Title: Serine--tRNA ligase (serS), Bacillus subtilis [P37464]

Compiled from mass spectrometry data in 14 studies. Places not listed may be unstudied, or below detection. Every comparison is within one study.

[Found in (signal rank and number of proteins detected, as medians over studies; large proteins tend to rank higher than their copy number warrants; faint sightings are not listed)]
  pellicle biofilm: #220 of 2500 (1 study)
  spores and germinating cells: #170 of 1500 (1 study)
  spores: #210 of 1500 (2 studies, 170 to 250)
  cultured cells: #240 of 1600 (9 studies, middle half 220 to 300)

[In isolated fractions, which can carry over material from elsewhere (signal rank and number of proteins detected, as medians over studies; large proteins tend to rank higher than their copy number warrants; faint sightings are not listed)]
  cultured cells, soluble fraction: #180 of 1700 (1 study)
  cultured cells, cytosol: #230 of 800 (1 study)

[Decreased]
  Bacillus subtilis cultures grown in LB medium at 37 °C; 60 min at 54 °C vs before heat shock, wild type: 1.7× (n=3)